# ZMO0073 CBS domain containing protein, Zymomonas mobilis

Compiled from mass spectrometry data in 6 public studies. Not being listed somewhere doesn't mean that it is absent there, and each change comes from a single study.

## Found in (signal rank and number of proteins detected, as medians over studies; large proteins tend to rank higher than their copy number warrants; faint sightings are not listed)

• cultured cells	rank 550 of 1500 (6 studies, 460 to 740)

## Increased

• aerobic vs anaerobic growth, rich medium, growth phase [Zymomonas mobilis ZM4 cells grown in rich medium with glucose]: 1.6× (n=3)
• aerobic vs anaerobic growth, rich medium, stationary phase [Zymomonas mobilis ZM4 cells grown in rich medium with glucose]: 2.2× (n=3)
• minimal vs rich medium, anaerobic, growth phase [Zymomonas mobilis ZM4 cells grown in minimal medium with glucose vs Zymomonas mobilis ZM4 cells grown in rich medium with glucose]: 1.8× (n=3)
• minimal vs rich medium, anaerobic, stationary phase [Zymomonas mobilis ZM4 cells grown in minimal medium with glucose vs Zymomonas mobilis ZM4 cells grown in rich medium with glucose]: 2.2× (n=3)